Title: CHMP3, Charged multivesicular body protein 3, Homo sapiens (entries 1 to 207 of 621)

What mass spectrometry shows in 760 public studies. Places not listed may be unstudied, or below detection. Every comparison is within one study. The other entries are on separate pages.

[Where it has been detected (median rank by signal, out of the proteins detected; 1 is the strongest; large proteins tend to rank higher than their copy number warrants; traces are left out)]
- IMR-90 cells  no. 380 of 7500 (1 study)
- blood outgrowth endothelial cells  no. 630 of 8300 (1 study)
- kidney endothelial cells  no. 690 of 8500 (1 study)
- liver endothelial cells  no. 720 of 8400 (1 study)
- lung endothelial cells  no. 750 of 8500 (1 study)
- cardiac endothelial cells  no. 800 of 8400 (1 study)
- brain endothelial cells  no. 820 of 8500 (1 study)
- iPSC-derived dopaminergic neurons  no. 1000 of 8800 (1 study)
- mammary epithelial and breast cancer cell lines  no. 820 of 4300 (1 study)
- carotid atherosclerotic plaque  no. 860 of 4400 (1 study)
- VL-17A cells  no. 1100 of 6100 (1 study)
- synovial membrane  no. 1300 of 7000 (1 study)
- valve interstitial cells  no. 1300 of 7600 (1 study)
- luminal progenitor cells  no. 1200 of 5800 (1 study)
- microglia  no. 1300 of 7200 (1 study)
- 2-cell embryo  no. 1200 of 6100 (1 study)
- metastatic pancreatic ductal adenocarcinoma tumor  no. 1300 of 7000 (1 study)
- brainstem  no. 1000 of 4000 (1 study)
- NCI-H1975 cells  no. 1500 of 7900 (1 study)
- stratum corneum  no. 980 of 3500 (1 study)
- skin organoid epidermis  no. 1400 of 7100 (1 study)
- LX-2 cells  no. 1400 of 7300 (2 studies, 1300 to 1600)
- endothelial colony forming cells  no. 1500 of 8300 (1 study)
- thoracic aorta  no. 1400 of 6800 (1 study)
- epidermis of skin equivalent  no. 1000 of 3700 (1 study)
- osteoblasts  no. 1500 of 7100 (1 study)
- colon goblet cells  no. 1400 of 6800 (1 study)
- low-grade serous ovarian carcinoma cell lines  no. 1300 of 5500 (1 study)
- THP-1 macrophages (Homo sapiens with Vaccinia virus)  no. 1500 of 7200 (1 study)
- soleus muscle  no. 1100 of 3600 (1 study)
- LPS141 cells  no. 1500 of 6600 (1 study)
- SK-OV-3 cells  no. 1200 of 4400 (4 studies, 960 to 1600)
- A549 cells (Homo sapiens with Simian adenovirus Y25 with Severe acute respiratory syndrome coronavirus 2)  no. 1500 of 6400 (1 study)
- myotubes  no. 1300 of 4800 (1 study)
- NCI-H660 cells  no. 1800 of 9500 (1 study)
- A431 cells  no. 1700 of 7900 (3 studies, 1400 to 2900)
- BLM cells  no. 1700 of 7700 (1 study)
- aortic endothelial cells  no. 1500 of 6100 (2 studies, 800 to 2200)
- germinal vesicle oocytes  no. 1500 of 6000 (1 study)
- olfactory bulb  no. 1100 of 3300 (1 study)
- Merkel cell carcinoma xenograft tumor (Homo sapiens with Mus musculus)  no. 2100 of 11000 (1 study)
- bronchoalveolar lavage fluid  no. 860 of 1800 (1 study)
- EBC-1 cells  no. 1700 of 7100 (1 study)
- glioblastoma cells  no. 1700 of 7200 (3 studies, 1700 to 2200)
- HEK293A cells  no. 1300 of 4400 (1 study)
- subcutaneous adipose tissue  no. 1400 of 4800 (2 studies)
- LS1034 cells  no. 1800 of 7900 (1 study)
- prefrontal cortex  no. 1900 of 8500 (1 study)
- gingival fibroblasts (Homo sapiens with Human alphaherpesvirus 1)  no. 1500 of 5200 (1 study)
- SKOV3-IP1 cells  no. 1700 of 6300 (1 study)
- SK-MEL-147 cells  no. 1900 of 8000 (1 study)
- aortic smooth muscle cells  no. 1600 of 5300 (1 study)
- Flp-In 293 cells  no. 1900 of 7700 (1 study)
- iPSC-derived midbrain progenitor cells  no. 1800 of 6700 (1 study)
- H1792 cells  no. 1200 of 2900 (1 study)
- brain organoids (Homo sapiens with Oropouche virus)  no. 1600 of 5200 (1 study)
- MDA-MB-436 cells  no. 920 of 1600 (1 study)
- telencephalic organoids  no. 1700 of 5900 (1 study)
- medulloblastoma tumor  no. 2100 of 8300 (1 study)
- tear fluid  no. 1200 of 2700 (6 studies, 610 to 1300)
- cancer cell lines  no. 1900 of 6900 (2 studies, 1800 to 2000)
- pleura  no. 1700 of 5500 (1 study)
- A375R cells  no. 1800 of 5600 (1 study)
- SEM cells  no. 2100 of 8100 (1 study)
- KURAMOCHI cells  no. 1700 of 5100 (1 study)
- umbilical vein endothelial cells  no. 1800 of 5900 (3 studies, 1700 to 2300)
- mesangial cells  no. 1900 of 6800 (1 study)
- blood  no. 1400 of 3400 (1 study)
- PANC-1 and stellate cell co-culture  no. 1100 of 2200 (1 study)
- middle temporal gyrus  no. 1400 of 3200 (1 study)
- Calu-3 cells  no. 2100 of 7400 (2 studies, 1500 to 2600)
- colorectal tumor  no. 2100 of 8000 (2 studies, 1800 to 2500)
- H441 cells  no. 2100 of 7600 (3 studies, 1300 to 3500)
- HaCaT cells  no. 2200 of 8400 (3 studies, 1900 to 3900)
- EGI-1 cells  no. 1800 of 5800 (1 study)
- A549 cells (Homo sapiens with Influenza A virus)  no. 2000 of 7100 (4 studies, 1600 to 2500)
- OCI cells  no. 1200 of 2600 (1 study)
- articular chondrocytes  no. 2100 of 7200 (1 study)
- Ishikawa cells  no. 2000 of 6800 (1 study)
- cancer-associated fibroblasts  no. 2000 of 6700 (2 studies, 1900 to 2100)
- cartilage chondrocytes  no. 1400 of 3100 (1 study)
- colon organoids  no. 2100 of 7500 (1 study)
- NCI-H23 cells  no. 1900 of 6100 (2 studies, 1100 to 2800)
- temporal cortex  no. 1700 of 4800 (2 studies)
- mesenchymal stem cells  no. 2000 of 6300 (3 studies, 1400 to 2200)
- pancreatic tumor  no. 2300 of 8200 (2 studies, 1600 to 3000)
- cardiac microtissue  no. 1500 of 3300 (1 study)
- DLD-1 cells  no. 2400 of 8900 (3 studies, 2300 to 3200)
- CaOV3 cells  no. 1800 of 5000 (1 study)
- transplanted colon organoids  no. 1700 of 4700 (1 study)
- SK-N-BE(2) cells  no. 2200 of 7600 (1 study)
- BT-549 cells  no. 2000 of 5900 (4 studies, 1800 to 3100)
- dentate gyrus  no. 1800 of 4900 (1 study)
- H1299 cells  no. 2200 of 7300 (3 studies, 1400 to 2300)
- iPSC-derived astrocytes (Homo sapiens with JC polyomavirus)  no. 2200 of 7600 (1 study)
- dermal fibroblasts  no. 2000 of 5700 (6 studies, 1100 to 3300)
- ES-2 cells  no. 1800 of 4800 (1 study)
- T47D cells  no. 1900 of 5600 (5 studies, 1600 to 3200)
- 1321N1 cells  no. 2700 of 11000 (1 study)
- MV4-11 cells  no. 2200 of 7000 (4 studies, 1500 to 2700)
- sensorimotor cortex  no. 1500 of 3200 (1 study)
- cardiac fibroblasts  no. 1600 of 3900 (1 study)
- coronary artery endothelial cells  no. 1800 of 4800 (2 studies, 1700 to 1900)
- meninges  no. 1500 of 3100 (1 study)
- MDA-MB-231 cells  no. 1900 of 5300 (26 studies, middle half 1700 to 2400)
- vertebra  no. 2000 of 5700 (1 study)
- femoral artery  no. 1600 of 3600 (1 study)
- AC16 cells  no. 2100 of 6500 (2 studies, 2000 to 2200)
- olfactory mucosa  no. 1500 of 3300 (1 study)
- pancreatic islets  no. 2200 of 6900 (1 study)
- HUVEC  no. 2300 of 7500 (4 studies, 700 to 3600)
- Calu-3 cells (Homo sapiens with Severe acute respiratory syndrome coronavirus 2)  no. 2300 of 7400 (3 studies, 1600 to 3400)
- colorectal adenoma  no. 1900 of 5200 (2 studies, 1800 to 2100)
- heart left ventricle  no. 2000 of 5500 (3 studies, 1800 to 3400)
- HK-2 cells (Homo sapiens with Severe acute respiratory syndrome coronavirus 2)  no. 1800 of 4300 (1 study)
- KM12 cells  no. 2000 of 5500 (2 studies, 1300 to 2700)
- HEK293 Flp-In cells  no. 2500 of 8400 (1 study)
- iPSC-derived cardioids  no. 1800 of 4600 (1 study)
- A549 cells  no. 2200 of 6500 (23 studies, middle half 1600 to 2900)
- lung tumor  no. 2200 of 6600 (3 studies, 1500 to 2600)
- NCI-H2030 cells  no. 2000 of 5600 (2 studies, 1400 to 2600)
- MCF-7 cells  no. 2000 of 5200 (24 studies, middle half 1400 to 2800)
- semen  no. 1200 of 1800 (1 study)
- sperm  no. 1800 of 4500 (4 studies, 1400 to 3100)
- NCI-H292 cells  no. 2100 of 6000 (1 study)
- cerebellum  no. 1700 of 3700 (3 studies, 1000 to 2100)
- skull  no. 1800 of 4200 (2 studies, 1400 to 2100)
- BT-474 cells  no. 2100 of 5800 (4 studies, 1300 to 3000)
- pheochromocytoma cells  no. 1700 of 3600 (1 study)
- left ventricle  no. 2200 of 6200 (3 studies, 1800 to 2300)
- 3D bone model  no. 1600 of 3300 (1 study)
- anterior lens capsule  no. 2100 of 5500 (1 study)
- bone marrow mesenchymal stem cells  no. 2100 of 5500 (2 studies, 1900 to 2300)
- DAOY cells  no. 2200 of 5900 (2 studies, 1900 to 2400)
- esophagus  no. 1900 of 4600 (4 studies, 1300 to 4100)
- lung  no. 2400 of 7300 (4 studies, 1800 to 5200)
- sputum  no. 1200 of 1800 (1 study)
- brain  no. 2000 of 5100 (3 studies, 2000 to 2800)
- PC-3 cells  no. 2400 of 6900 (7 studies, 1700 to 4000)
- JHOC-5 cells  no. 2400 of 6900 (2 studies, 1700 to 3000)
- liver metastasis  no. 2400 of 7000 (1 study)
- myocardium  no. 2200 of 6000 (1 study)
- osteosarcoma cells  no. 2400 of 7100 (1 study)
- IGROV1 cells  no. 2100 of 5200 (1 study)
- neural progenitor cells  no. 2500 of 7300 (3 studies, 2200 to 2600)
- iPSC-derived microglia  no. 2300 of 6500 (3 studies, 1800 to 2800)
- jejunal enterocytes  no. 2300 of 6200 (1 study)
- HCT-15 cells  no. 2100 of 5400 (1 study)
- AGS cells  no. 2100 of 5300 (3 studies, 1700 to 2800)
- 143B cells  no. 1900 of 4500 (1 study)
- QBI-293 cells  no. 2400 of 7000 (1 study)
- hematopoietic stem cells  no. 1700 of 3500 (1 study)
- iPSC-derived macrophages  no. 2100 of 5300 (3 studies, 1300 to 5300)
- giant cell tumor of bone cells  no. 2500 of 7000 (1 study)
- jejunal mucosa  no. 2400 of 6400 (1 study)
- Panc-1 cells  no. 2300 of 6200 (6 studies, 1200 to 3600)
- epithelium overlying fibroblastic foci  no. 1500 of 2500 (1 study)
- SW480 cells  no. 2600 of 7900 (5 studies, 1300 to 5000)
- skeletal muscle  no. 2000 of 4400 (2 studies)
- tumor-associated macrophages  no. 2000 of 4700 (2 studies, 1600 to 2400)
- ARPE-19 cells  no. 2400 of 6600 (2 studies, 1700 to 3100)
- hTERT RPE-1 cells  no. 2600 of 7800 (2 studies, 1800 to 3500)
- OVSAHO cells  no. 2100 of 5000 (1 study)
- breast tumor  no. 2000 of 4700 (4 studies, 1900 to 2700)
- adrenal gland  no. 2500 of 6900 (2 studies, 2400 to 2500)
- keratinocytes  no. 1900 of 4100 (6 studies, 1400 to 3000)
- pancreas  no. 2400 of 6200 (3 studies, 1400 to 3000)
- kidney tubular epithelial cells  no. 2900 of 9200 (1 study)
- colon cancer cells  no. 2400 of 6100 (1 study)
- synovial fibroblasts  no. 1900 of 4100 (2 studies, 990 to 2900)
- interventricular septum  no. 2200 of 5400 (1 study)
- cerebral cortex  no. 2200 of 5500 (3 studies, 1900 to 2900)
- PNT1A cells  no. 2200 of 5300 (1 study)
- blood neutrophils  no. 1900 of 4100 (5 studies, 1300 to 2100)
- HLE-B3 cells  no. 2100 of 4600 (1 study)
- choroid plexus organoids  no. 2400 of 6300 (1 study)
- iPSC-derived neurons  no. 2500 of 6800 (4 studies, 2300 to 2600)
- HFFF-TERT fibroblasts  no. 2500 of 6900 (2 studies, 2100 to 3000)
- T-ALL cells  no. 2600 of 7500 (1 study)
- DU145 cells  no. 2400 of 6200 (2 studies, 1600 to 3200)
- coronary artery smooth muscle cells  no. 1800 of 3600 (2 studies, 1600 to 2100)
- neutrophils  no. 1600 of 2900 (2 studies, 1500 to 1800)
- NIH:OVCAR-3 cells  no. 2200 of 4900 (1 study)
- ovarian tumor  no. 2600 of 7300 (3 studies, 2600 to 2800)
- HFFF-TERT fibroblasts (Homo sapiens with Vaccinia virus)  no. 2600 of 6900 (2 studies, 2300 to 2900)
- urine  no. 1500 of 2300 (1 study)
- Caco-2 cells  no. 2100 of 4500 (5 studies, 640 to 4200)
- pelvis  no. 2300 of 5400 (1 study)
- A549 cells (Homo sapiens with Influenza B virus)  no. 2300 of 5300 (1 study)
- THP-1 cells  no. 2400 of 6000 (9 studies, middle half 2400 to 2800)
- melanoma  no. 2700 of 7300 (3 studies, 2400 to 3200)
- platelets  no. 1900 of 3500 (3 studies, 1600 to 2300)
- Caco-2 cells (Homo sapiens with Severe acute respiratory syndrome coronavirus 2)  no. 2200 of 4900 (3 studies, 2000 to 3300)
- U2OS cells  no. 2600 of 6700 (12 studies, middle half 2400 to 3300)
- RD cells (Homo sapiens with Enterovirus A71)  no. 1600 of 2600 (1 study)
- OE19 cells  no. 1800 of 3200 (1 study)
- prostate cancer cells  no. 2900 of 8400 (2 studies, 1600 to 4200)
- OECM-1 cells  no. 2600 of 6700 (1 study)
- prostate cancer organoids  no. 2700 of 7100 (1 study)
- HepG2 cells  no. 2800 of 7700 (13 studies, middle half 2300 to 3700)
- iPSC-derived midbrain dopaminergic neurons  no. 2600 of 6800 (2 studies, 1800 to 3400)
- HT-29 cells  no. 2900 of 8300 (4 studies, 1600 to 3900)
- head and neck squamous cell carcinoma tumor  no. 3100 of 9200 (1 study)
- WM239A cells  no. 2700 of 7200 (1 study)
- THP-1 macrophages  no. 2400 of 5500 (5 studies, 1500 to 3700)
- Purkinje cells  no. 1900 of 3400 (1 study)
- monocyte-derived macrophages  no. 2500 of 5700 (6 studies, 1300 to 3500)